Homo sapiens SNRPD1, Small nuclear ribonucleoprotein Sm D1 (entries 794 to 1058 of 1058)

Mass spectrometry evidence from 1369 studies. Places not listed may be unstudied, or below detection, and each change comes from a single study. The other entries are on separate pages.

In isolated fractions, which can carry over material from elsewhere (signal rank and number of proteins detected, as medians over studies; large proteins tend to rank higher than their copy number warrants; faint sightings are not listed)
- IMR-90 cells, insoluble fraction  no. 100 of 7300 (1 study)
- frontal cortex, sarkosyl-insoluble fraction  no. 63 of 2100 (1 study)
- MDA-MB-231 cells, nucleus  no. 100 of 4600 (1 study)
- Jurkat cells, nucleus  no. 71 of 1900 (1 study)
- SH-SY5Y cells, cell surface  no. 82 of 2300 (1 study)
- HEK293 cells, extracellular vesicles  no. 50 of 770 (1 study)
- U2OS cells, microtubule-enriched residue  no. 100 of 2800 (1 study)
- foreskin fibroblasts, nucleus  no. 140 of 4500 (1 study)
- HEK293F cells, cytosol  no. 120 of 2900 (1 study)
- HEK293 cells, nucleoplasm  no. 140 of 4000 (1 study)
- BLaER1 cells, chromatin  no. 170 of 4800 (1 study)
- SU-DHL-5 cells, chromatin  no. 150 of 3400 (1 study)
- BEAS-2B cells, cytoplasm  no. 180 of 3800 (1 study)
- Jurkat cells, extracellular vesicles  no. 190 of 3600 (1 study)
- HL-60 cells, nucleus  no. 140 of 1900 (1 study)
- HEK293F cells, microsomes  no. 200 of 3500 (1 study)
- naive pluripotent stem cells, chromatin  no. 260 of 5600 (1 study)
- colorectal cancer organoids, culture medium  no. 220 of 3700 (1 study)
- HAP1 cells, nucleus  no. 180 of 2400 (1 study)
- Huh7 cells, polysomes (Homo sapiens with Zika virus)  no. 120 of 960 (1 study)
- myeloma plasma cells, cell surface  no. 180 of 2000 (1 study)
- HD-MB03 cells, nucleus  no. 180 of 2200 (1 study)
- A549 cells, nucleus  no. 160 of 1500 (1 study)
- KBM-7 cells, chromatin  no. 230 of 3200 (1 study)
- pancreatic cancer cell lines, nucleus  no. 220 of 2800 (1 study)
- U2OS cells, nucleus  no. 200 of 2300 (2 studies, 100 to 290)
- spinal microtissues, culture medium  no. 120 of 830 (1 study)
- HEK293 cells, polysome fractions 9-10  no. 220 of 2900 (1 study)
- Huh7 cells, polysomes (Homo sapiens with Poliovirus)  no. 140 of 990 (1 study)
- Huh7 cells, polysomes  no. 140 of 990 (1 study)
- Huh7 cells, polysomes (Homo sapiens with Dengue virus)  no. 140 of 880 (1 study)
- HCT116 cells, nucleus  no. 260 of 3100 (4 studies, 120 to 580)
- SH-SY5Y cells, extracellular neuromelanin-like granules  no. 210 of 1900 (1 study)
- mammary epithelial cells, ribosomes  no. 150 of 880 (1 study)
- HEK293F cells, cytoplasm  no. 400 of 5700 (1 study)
- MDA-MB-231 cells, cytosol  no. 360 of 4200 (1 study)
- U2OS cells, chromatin  no. 330 of 3600 (2 studies, 160 to 500)
- HPDE6-C7 cells, cell-derived extracellular matrix  no. 140 of 570 (1 study)
- THP-1 cells, culture medium  no. 250 of 2000 (1 study)
- MDS-L cells, nucleus  no. 280 of 2400 (1 study)
- liver, mitochondria  no. 130 of 480 (1 study)
- umbilical vein endothelial cells, mitochondria  no. 320 of 2900 (1 study)
- AGS cells, extracellular vesicles  no. 230 of 1400 (1 study)
- U2OS cells, mitochondria-enriched membranes  no. 380 of 3900 (1 study)
- K562 cells, extracellular vesicles  no. 270 of 1700 (2 studies, 130 to 400)
- engineered vascular tissue, ECM-enriched extract (guanidine)  no. 560 of 7800 (1 study)
- HCT116 cells, culture medium  no. 320 of 2400 (2 studies, 310 to 320)
- SW480 cells, culture medium  no. 390 of 3700 (2 studies, 380 to 400)
- AC16 cells, extracellular vesicles  no. 290 of 2000 (1 study)
- HCT116 cells, cytoplasm  no. 380 of 3200 (1 study)
- AGS cells, extracellular vesicles (Homo sapiens with Helicobacter pylori)  no. 270 of 1600 (1 study)
- HEK293 cells, chromatin  no. 460 of 4500 (1 study)
- substantia nigra, neuromelanin granules  no. 290 of 1800 (1 study)
- HEK293F cells, sucrose cushion pellet  no. 310 of 2000 (1 study)
- kidney organoids, cellular fraction  no. 450 of 4100 (1 study)
- RPE1 cells, DNA-protein cross-links  no. 340 of 2200 (1 study)
- LoVo cells, culture medium  no. 340 of 2100 (1 study)
- RS4;11 cells, cell surface  no. 380 of 2600 (1 study)
- tumoroids, culture medium  no. 200 of 760 (1 study)
- 16HBE14o- cells, microvesicles  no. 460 of 3800 (1 study)
- engineered vascular tissue, soluble extract  no. 680 of 8100 (1 study)
- MCF7 cells, extracellular vesicles  no. 400 of 2600 (1 study)
- virions (Zaire ebolavirus with Homo sapiens)  no. 450 of 3300 (1 study)
- EBV B lymphoblastoid cells, cell surface  no. 410 of 2700 (1 study)
- BV-173 cells, cell surface  no. 400 of 2500 (1 study)
- HEK293 cells, cytosol  no. 380 of 2200 (2 studies, 120 to 640)
- MHCCLM3 cells, extracellular vesicles  no. 320 of 1500 (1 study)
- C-33 A cells, cytoplasm  no. 400 of 2300 (1 study)
- SEM cells, cell surface  no. 420 of 2400 (1 study)
- HCT116 cells, membranes  no. 420 of 2400 (1 study)
- apoptotic bodies, extracellular vesicles  no. 410 of 2200 (1 study)
- pancreatic cancer cell lines, cell surface  no. 520 of 3600 (1 study)
- NB-EBC1 cells, plasma membrane  no. 620 of 5000 (1 study)
- fetal cortex cerebroids, soluble ECM fraction  no. 460 of 2800 (1 study)
- kidney organoids, extracellular matrix  no. 520 of 3500 (1 study)
- BEL-1 cells, cell surface  no. 430 of 2300 (1 study)
- lung, insoluble fraction  no. 330 of 1400 (1 study)
- HCT116 cells, mitochondria  no. 470 of 2700 (1 study)
- SK-OV-3 cells, extracellular vesicles  no. 310 of 1200 (1 study)
- Caco-2 cells, culture medium  no. 420 of 2100 (2 studies, 280 to 550)
- NGP cells, plasma membrane  no. 680 of 5500 (1 study)
- MHCC97L cells, extracellular vesicles  no. 360 of 1500 (1 study)
- endothelial cells, extracellular vesicles  no. 320 of 1100 (1 study)
- angular gyrus, sarkosyl-insoluble fraction  no. 610 of 4000 (1 study)
- HaCaT cells, culture medium  no. 350 of 1300 (1 study)
- RPMI 8226 cells, cell surface  no. 530 of 2900 (2 studies, 320 to 740)
- retina, extracellular vesicles  no. 360 of 1300 (1 study)
- SUP-B15 cells, cell surface  no. 480 of 2300 (1 study)
- ARH-77 cells, cell surface  no. 500 of 2500 (1 study)
- COLO 205 cells, culture medium  no. 470 of 2200 (1 study)
- induced pluripotent stem cells, culture medium  no. 400 of 1600 (1 study)
- HT-29 cells, culture medium  no. 470 of 2200 (1 study)
- fetal cortex cerebroids, cellular CHAPS-soluble fraction  no. 530 of 2700 (1 study)
- HEK293T cells, FUS droplets  no. 500 of 2400 (1 study)
- MDA-MB-231 cells, membranes  no. 670 of 4300 (1 study)
- rhabdomyosarcoma cells, membranes  no. 690 of 4500 (1 study)
- iPSC-derived astrocytes, extracellular vesicles (Homo sapiens with JC polyomavirus)  no. 630 of 3600 (1 study)
- H1299 cells, nuclear inclusions  no. 600 of 3300 (1 study)
- ASC52telo cells, extracellular vesicles  no. 640 of 3700 (1 study)
- KE-37 cells, centrosomes  no. 600 of 3000 (1 study)
- KOPN-8 cells, cell surface  no. 510 of 2100 (1 study)
- HEK293 cells, mitochondria  no. 930 of 7000 (2 studies, 350 to 1500)
- pancreatic cancer stem cells, culture medium  no. 420 of 1400 (1 study)
- umbilical vein endothelial cells, mitochondria (Homo sapiens with Acinetobacter baumannii)  no. 570 of 2600 (1 study)
- REH cells, cell surface  no. 550 of 2300 (1 study)
- TOM-1 cells, cell surface  no. 560 of 2300 (1 study)
- AMO-1 cells, cell surface  no. 590 of 2600 (3 studies, 320 to 1000)
- U2OS cells, mitochondrial membranes  no. 700 of 3600 (1 study)
- HEK293 cells, polysome fractions 11-20  no. 560 of 2300 (1 study)
- brain microvascular endothelial cells, extracellular vesicles  no. 660 of 2900 (1 study)
- MDA-MB-231 cells, sheddome supernatant  no. 560 of 2100 (1 study)
- MIHA cells, extracellular vesicles  no. 530 of 1800 (1 study)
- 16HBE14o- cells, microvesicles (Homo sapiens with Mycobacteroides abscessus)  no. 860 of 4500 (1 study)
- lung, soluble fraction  no. 610 of 2300 (1 study)
- L363 cells, cell surface  no. 710 of 3000 (1 study)
- MM.1S cells, cell surface  no. 710 of 2900 (1 study)
- cerebral cortex, microvessels  no. 1000 of 6100 (1 study)
- LS1034 cells, culture medium  no. 1000 of 5700 (1 study)
- foreskin fibroblasts, cytoplasm  no. 1000 of 5900 (1 study)
- lung adenocarcinoma cell lines, membranes  no. 640 of 2200 (1 study)
- glioblastoma cells, mitochondria-associated membranes  no. 1200 of 7500 (1 study)
- glioblastoma cells, culture medium  no. 680 of 2400 (1 study)
- pancreatic ductal adenocarcinoma cells, secretome  no. 790 of 3100 (1 study)
- Man-13 embryonic stem cells, culture medium  no. 690 of 2300 (1 study)
- MEG-01 cells, secretome  no. 700 of 2300 (1 study)
- PNT2 cells, membranes  no. 800 of 3000 (1 study)
- SK-N-BE(2)-C cells, plasma membrane  no. 1000 of 4900 (1 study)
- HEK293T cells, microsomes  no. 1200 of 6400 (1 study)
- RPE1 cells, chromatin  no. 1000 of 4600 (1 study)
- iPSC-derived cardiac fibroblast matrix, decellularized extracellular matrix  no. 1100 of 5700 (1 study)
- SK-N-AS cells, plasma membrane  no. 1000 of 4400 (1 study)
- HEK293T cells, mitochondria  no. 820 of 2800 (1 study)
- A549 cells, early endosomes (Homo sapiens with Influenza A virus)  no. 1400 of 7400 (1 study)
- neuroblastoma xenograft, plasma membrane  no. 1200 of 4400 (1 study)
- PC-3 cells, extracellular vesicles  no. 1100 of 3600 (1 study)
- LNCaP cells, extracellular vesicles  no. 1100 of 3800 (1 study)
- SH-SY5Y cells, plasma membrane  no. 1300 of 4600 (1 study)
- A549 cells, late endosomes (Homo sapiens with Influenza A virus)  no. 1800 of 7200 (1 study)
- LAPC-4 cells, extracellular vesicles  no. 1600 of 5600 (1 study)

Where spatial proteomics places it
- nucleus  U2OS cells, NCI-H2009 cells, NCI-H727 cells, HEK293 cells, SGBS adipocytes, SGBS preadipocytes, iNeurons, CFBE41o- cells

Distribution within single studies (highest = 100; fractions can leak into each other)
- fractions of HEK293 cells: whole 100, cytosol 91, crude membranes 47, plasma membrane 5
- neural progenitor cells 100, induced pluripotent stem cells 88, cortical neurons 41
- HL-60 cells 100, PLB-985 cells 85, SIG-M5 cells 77, HEL92.1.7 cells 69, down to OCI-AML3 cells 32
- induced pluripotent stem cells 100, iPSC-derived endothelial cells 34, HUVEC 26
- stromal vascular fraction 100, white adipose tissue 73, adipocytes 31
- HEK293T cells 100, HCT116 cells 93, U2OS cells 73, RPE1 cells 50
- HLF cells 100, HuH-1 cells 95, HepG2 cells 95, HLE cells 87, down to SNU-387 cells 48
- pancreatic cancer cell lines culture medium 100, colorectal cancer cell lines culture medium 96, lung cancer cell lines culture medium 87, cancer-associated fibroblasts culture medium 48
- HPAC cells 100, MIA PaCa-2 cells 57, SW1990 cells 34, AsPC-1 cells 22, down to Panc 10.05 cells 14
- HLF cells 100, HuH-1 cells 96, HepG2 cells 96, HLE cells 87, down to SNU-387 cells 48
- NCI-H23 cells culture medium 100, NCI-H1975 cells culture medium 41, NCI-H1437 cells culture medium 41
- astrocytes membranes 100, GIN28 cells membranes 65, GIN31 cells membranes 46, GIN8 cells membranes 34
- PANC-1 cells 100, PANC-1 and stellate cell co-culture 100
- fractions of neural stem cells: nucleus 100, cytosol 42, whole 35
- fractions of DiFi cells: non-vesicular fraction 100, heavy extracellular vesicles 34
- MCF10A cells 100, BT-549 cells 46, MDA-MB-231 cells 44
- fractions of HEK293T cells: microsomes 100, whole 71, REEP5-positive ER membrane vesicles 31
- fractions of MDA-MB-231 cells: small extracellular vesicles 100, large extracellular vesicles 69, blebbisomes 65, motile vesicles 43

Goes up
- human A549-ACE2 cells | tubercidin vs DMSO, SARS-CoV-2 infected | 1.8x (n=4)
- angular gyrus of human brain, sarkosyl-insoluble fraction | Alzheimer's disease vs age-matched controls | 1.5x (n=44)
- human cerebral organoids derived from stem cells | day 25 vs day 0 of differentiation | 1.5x (n=4)
- primary chronic lymphocytic leukemia B cells from peripheral blood of patients, cultured ex vivo | 96 h after BCR stimulation vs before stimulation | 2.1x (n=6)
- colorectal adenocarcinoma tissue of colorectal cancer patients vs colonic mucosa of colorectal cancer patients | colorectal adenocarcinoma vs matched benign colonic mucosa | 2.2x (n=15)
- 10-week cortical organoids differentiated from human induced pluripotent stem cells vs human induced pluripotent stem cells (UCLiOO017-A-1 line) | cortical organoids (IDMA medium) vs undifferentiated iPSCs | 3.8x (n=3)
- 10-week cortical organoids differentiated from human induced pluripotent stem cells vs human induced pluripotent stem cells (UCLiOO017-A-1 line) | cortical organoids (BrainPhys medium) vs undifferentiated iPSCs | 3.8x (n=3)
- detergent-insoluble fraction of dorsolateral prefrontal cortex from human post-mortem brain | Alzheimer's disease vs healthy control | 3.3x (n=12)
- urea-soluble insoluble fraction of human HEK293 cells transfected with huntingtin exon 1 constructs | Httex1 72Q vs Httex1 16Q | 8.8x (n=3)
- human HEK293 cells | cycloheximide (100 µg/ml, 24 h) vs DMSO | 1.3x (n=3)
- human HEK293T cells | MG132 vs DMSO in cysteine-free medium | 2.4x (n=4)
- human HEK293T cells | MLN4924 vs DMSO in cysteine-free medium | 2x (n=4)
- human HepG2 cells | 100 µM trigonelline (24 h) vs untreated | 1.7x (n=3)
- polysomes isolated from human Huh7 cells | poliovirus (3 h) vs mock | 4x (n=3)
- polysomes isolated from human Huh7 cells | poliovirus (4 h) vs mock | 4.2x (n=3)
- human induced pluripotent stem cells 201B7 vs human dermal fibroblasts HDF1388 in culture | iPSC 201B7 vs parental dermal fibroblasts | 2x (n=3)
- small extracellular vesicles from the supernatant of human iPSC-derived astrocytes | JC polyomavirus infection (day 14) vs mock infection | 3.9x (n=4)
- small extracellular vesicles from the supernatant of human iPSC-derived astrocytes | JC polyomavirus infection (day 21) vs mock infection | 6.6x (n=4)
- small extracellular vesicles from the supernatant of human iPSC-derived astrocytes | JC polyomavirus infection (day 28) vs mock infection | 7.7x (n=4)
- human NGN3-inducible iPSC-derived neurons (NGN3m line) differentiated in culture | day 5 vs day 3 of doxycycline-induced NGN3 differentiation | 1.5x (n=3)
- airway cells laser-microdissected from human lung tissue sections | fibrotic uninvolved airways vs non-fibrotic control airways | 2.4x (n=6)
- airway cells laser-microdissected from human lung tissue sections | fibrotic honeycomb airways vs non-fibrotic control airways | 2.3x (n=6)
- early-stage non-small cell lung cancer tumours | large cell neuroendocrine carcinoma vs adenocarcinoma | 1.3x (n=10)
- human MCF-7 breast cancer cells FACS-sorted from 3D spheroids | co-culture with neural progenitor cells vs spheroids alone | 1.4x (n=4)
- mitochondria isolated from human MCF-7 cells | hypoxia (1% O2) vs normoxia | 2.5x
- WHO grade I meningioma tumour tissue from patients | formalin-fixed paraffin-embedded vs fresh frozen preservation | 4x (n=8)
- formalin-fixed paraffin-embedded pancreas tissue from people | acinar cell carcinoma vs normal | 1.9x (n=9)
- formalin-fixed paraffin-embedded pancreas tissue from people | pancreatoblastoma vs normal | 2.9x (n=9)
- formalin-fixed paraffin-embedded pancreas tissue from people | pancreatic ductal adenocarcinoma vs normal | 1.6x (n=9)
- sputum of adults and adolescents | primary ciliary dyskinesia vs cystic fibrosis before therapy | 1.6x (n=29)
- culture supernatant of human THP-1 cells | TNF plus cycloheximide (24 h) vs before treatment | 1.7x (n=4)
- culture supernatant of human U937 cells | TNF plus Smac mimetic plus IDN-6556 (3 h) vs untreated | 2.7x (n=4)
- culture supernatant of human U937 cells | TNF plus Smac mimetic plus IDN-6556 (7 h) vs untreated | 1.7x (n=4)
- urothelial bladder cancer tissue from patients | stage T2-T3 grade 3 vs stage Ta grade 1 tumours | 5x (n=6)

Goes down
- human A1847 ovarian cancer cells | dBET6-resistant vs parental | 2.1x (n=4)
- human A1847 ovarian cancer cells | thalidomide-degrader-resistant vs parental | 3.5x (n=4)
- human A549 cells | NS1 G184R vs NS1 G184 virus (dsRNA-binding mutant, F103/M106 background) | 1.7x (n=6)
- primary human brain astrocytes cultured from healthy cortical tissue | SARS-CoV-2 infection vs mock | 1.3x (n=3)
- high-abundance-protein-depleted serum from adult humans | COVID-19 patients vs healthy controls | 1.4x (n=7)
- human BT-549 breast cancer cells vs human MCF-10A breast epithelial cells | BT-549 triple-negative breast cancer cells vs non-tumorigenic MCF-10A cells | 2.1x (n=9)
- cortical neurons differentiated from human induced pluripotent stem cells vs neural progenitor cells differentiated from human induced pluripotent stem cells | neurons vs neural progenitor cells | 2.5x (n=6)
- culture medium of human HaCaT keratinocytes | V8 protease (24 h) vs vehicle control | 4.9x (n=5)
- human induced pluripotent stem cells undergoing hepatogenic differentiation | day 12 of hepatogenic differentiation vs day 0 undifferentiated | 1.8x (n=4)
- human induced pluripotent stem cells undergoing hepatogenic differentiation | day 12 of HC3X differentiation vs day 0 undifferentiated | 2.3x (n=4)
- human induced pluripotent stem cells undergoing hepatogenic differentiation | day 20 of HC3X differentiation vs day 0 undifferentiated | 2.4x (n=4)
- human hTERT RPE-1 retinal pigment epithelial cells | ionizing radiation-induced senescence vs proliferating cells | 2.1x (n=4)
- NP-40-soluble fraction of human IMR90 lung fibroblasts | replicative senescent vs proliferative | 1.5x (n=4)
- human hiPSC-derived Ngn2-induced neurons vs human hiPSCs | Ngn2-induced neurons (18 days) vs hiPSCs | 2.8x (n=2)
- human iPSC-derived NGN2-induced glial-free excitatory neurons (igNeurons) differentiated from iPSCs | 9 days of differentiation vs undifferentiated iPSCs | 2x (n=3)
- human iPSC-derived NGN2-induced glial-free excitatory neurons (igNeurons) differentiated from iPSCs | day 40 neurons vs undifferentiated iPSCs | 4.6x (n=3)
- human iPSC-derived cells carrying doxycycline-inducible NGN2, cultured feeder-free | day 7 of neuronal induction vs undifferentiated iPSCs | 1.8x (n=3)
- human iPSC-derived cells carrying doxycycline-inducible NGN2, cultured feeder-free | day 14 of neuronal induction vs undifferentiated iPSCs | 1.8x (n=3)
- human iPSC-derived cardiomyocytes | day 60 vs day 5 of maturation, wild type | 2.1x (n=3)
- human iPSC-derived endothelial cells vs human induced pluripotent stem cells | iPSC-derived endothelial cells (day 21) vs undifferentiated iPSCs | 2.4x (n=3)
- human induced pluripotent stem cells differentiated into keratinocytes in culture | day 17 of differentiation vs day 0 | 1.5x (n=5)
- human KOLF2.1J iPSCs differentiated into neurons in culture | day 28 of neuronal differentiation vs undifferentiated iPSCs | 1.5x (n=5)
- human Ff-I01 iPSCs differentiated into hepatocyte-like cells in 2D culture | day 4 of differentiation vs day 0 iPSCs | 2.1x (n=2)
- human Ff-I01 iPSCs differentiated into hepatocyte-like cells in 2D culture | day 7 of differentiation vs day 0 iPSCs | 2x (n=3)
- human Ff-I01 iPSCs differentiated into hepatocyte-like cells in 2D culture | day 9 of differentiation vs day 0 iPSCs | 1.8x (n=3)
- human Ff-I01 iPSCs differentiated into hepatocyte-like cells in 2D culture | day 11 of differentiation vs day 0 iPSCs | 2x (n=3); this study has 3 more such comparisons
- human jejunal enteroids derived from adult stem cells | apical-out suspension culture vs Matrigel culture, both in differentiation medium for 6 days | 2x (n=4)
- lysosomes isolated by Lyso-IP from human K562 CRISPRi cells (total lysosomal extract) | MYLIP knockdown vs non-targeting control | 1.4x (n=3)
- lysosomes isolated by Lyso-IP from human K562 CRISPRi cells (total lysosomal extract) | ATP6V1E1 knockdown vs non-targeting control | 1.7x (n=3)
- membrane proteins from human lung adenocarcinoma cell lines | CL1-5 cell line vs CL1-0 cell line | 2.2x (n=3)
- monocyte-derived myeloid cells from healthy human blood donors vs monocytes from healthy human blood donors | M1 macrophages vs monocytes | 2.7x (n=3)
- monocyte-derived myeloid cells from healthy human blood donors vs monocytes from healthy human blood donors | M2 macrophages vs monocytes | 3.2x (n=3)
- human MDA-MB-231 breast cancer cells | palbociclib (7 days) vs DMSO, in serum-containing medium | 1.4x (n=2)
- human MDA-MB-231 breast cancer cells | palbociclib (7 days) vs DMSO, serum-free medium for the last 24 h | 1.4x (n=3)
- serum-free culture medium of human MDA-MB-231 breast cancer cells | palbociclib (7 days) vs DMSO | 1.5x (n=3)
- human MDA-MB-231 breast cancer cells vs human MCF-10A breast epithelial cells | MDA-MB-231 triple-negative breast cancer cells vs non-tumorigenic MCF-10A cells | 2.3x (n=9)
- human MDA-MB-231 triple-negative breast cancer cells | radioresistant vs parental (radiosensitive) | 1.8x (n=3)
- human PaTu-8902 pancreatic cancer cells | 5 uM brequinar (7 days) vs DMSO | 1.5x (n=3)
- human SEM B-cell acute lymphoblastic leukemia cells carrying an auxin-inducible degron on CTCF | CTCF degradation by IAA (48 h) vs untreated | 1.3x (n=3)
- human SH-SY5Y neuroblastoma cells | differentiated vs undifferentiated, wild type | 1.6x (n=3)
- human SH-SY5Y neuroblastoma cells infected with Trypanosoma cruzi | ST8Sia2 siRNA silencing vs transfection reagent alone, both infected with T. cruzi | quantified only in control (n=3)
- full-thickness skin biopsies from leg wounds of healthy older adults | 2 days after wounding vs 1 day after wounding | 1.6x (n=14)
- human SKOV3-IP1 ovarian cancer cells | 500 nM decitabine vs untreated | 4.4x (n=3)
- patient-derived SU-DIPGXIII diffuse midline glioma cells | FB23-2 (8 µM, 24 h) vs DMSO | 1.6x (n=3)
- human SUM159 breast cancer cells | MZ1-resistant vs parental | 1.8x (n=4)
- formalin-fixed paraffin-embedded testis biopsies from men with azoospermia | Sertoli cell only syndrome vs obstructive azoospermia with normal spermatogenesis | 2.1x (n=9)
- tissue-engineered human veins | reconditioning with whole blood vs decellularized | 1.4x (n=15)

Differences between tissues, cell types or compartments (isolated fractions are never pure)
- Homo sapiens | primary adipocytes vs stromal vascular fraction | 3.3x lower (n=7)
- extracellular vesicles isolated by density gradient from postmortem brain tissue of individuals with Alzheimer's disease | density fraction 4 (endo-lysosomal-enriched EVs) vs fraction 1 (plasma membrane-enriched EVs) | 2.6x lower (n=8)
- extracellular vesicles isolated by density gradient from postmortem brain tissue of individuals with Alzheimer's disease | density fraction 8 vs fraction 1 | 6.7x lower (n=5)
- Homo sapiens CD4+ T cells | nucleus vs cytosol, resting cells | 1.9x higher (n=3)
- cortical brain tissue of healthy adult humans | isolated cerebral vessels vs bulk cortical tissue | 5x higher (n=4)
- Homo sapiens cultured cells | nucleus vs cytoplasm in mock-infected cells | 24x higher (n=4)
- conditioned medium of human DiFi colorectal cancer cells grown in a 3D hollow-fiber bioreactor | heavy EVs vs small EVs | quantified only in Heavy EVs (n=4)
- conditioned medium of human DiFi colorectal cancer cells grown in a 3D hollow-fiber bioreactor | non-vesicular fraction vs small EVs | quantified only in Non-vesicular (n=4)
- Homo sapiens | embryonic stem cells vs foreskin fibroblasts | 1.6x higher (n=3)
- laser-capture microdissected formalin-fixed lung tissue from humans | epithelium overlying fibroblastic foci vs IPF alveoli | 2x higher (n=11)
- Homo sapiens | foreskin fibroblasts vs HS980 embryonic stem cells | 1.3x lower (n=3)
- Homo sapiens foreskin fibroblasts | nuclear vs cytoplasmic fraction, mock-infected | 10x higher (n=3)
- Homo sapiens hCMEC/D3 cells | plasma membrane vs crude membrane in hCMEC/D3 cells | 1.9x lower (n=3)
- Homo sapiens HEK293 cells | plasma membrane vs whole cell lysate | 14x lower (n=3)
- Homo sapiens HEK293F cells | nuclear fraction vs cytoplasmic fraction | 7.7x higher (n=4)
- Homo sapiens | HUVECs vs iPSCs | 3.1x lower (n=3)
- extracellular vesicles from conditioned medium of human Jurkat cells | 100,000 g pellet vs 10,000 g pellet | 3.1x higher (n=3)
- laser-microdissected formalin-fixed paraffin-embedded lung sections from people with idiopathic pulmonary fibrosis | blood vessels vs alveoli | 3.6x higher (n=3)
- extracellular vesicles from human MDA-MB-231 breast cancer cells | MoVes vs small EVs | 2.3x lower (n=3)
- human neural stem cells | nucleus vs whole cell input | 2.6x higher (n=4)
- human neural stem cells | nucleus vs cytosol | 2.3x higher (n=4)
- Homo sapiens | stroma vs tumor epithelium | 2.3x lower (n=15)
- human SW480 colorectal cancer cells | small extracellular vesicles vs cell lysate | 15x lower (n=3)
- human SW480 colorectal cancer cells | large extracellular vesicles vs cell lysate | 19x lower (n=3)
- human SW480 colorectal cancer cells | small membrane-bound remnants vs cell lysate | 2.6x lower (n=3)
- human SW620 colorectal cancer cells | large extracellular vesicles vs cell lysate | 22x lower (n=3)